Sus scrofa COG3 component of oligomeric golgi complex 3

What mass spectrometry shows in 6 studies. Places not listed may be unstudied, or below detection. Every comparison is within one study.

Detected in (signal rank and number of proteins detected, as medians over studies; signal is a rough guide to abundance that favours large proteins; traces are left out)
longissimus dorsi muscle; #1400 of 5100 (1 study)
pituitary gland; #2300 of 6400 (1 study)
pancreas; #2500 of 6000 (1 study)
proximal colon; #2200 of 3500 (1 study)
liver; #3000 of 5600 (1 study)
endometrium; #3200 of 5100 (1 study)

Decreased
longissimus dorsi muscle of large-body Lijiang pigs; 6 months vs 0 months old, large-body Lijiang pigs: 3.2× (n=3)
longissimus dorsi muscle of small-body Lijiang pigs; 6 months vs 0 months old, small-body Lijiang pigs: 1.7× (n=3)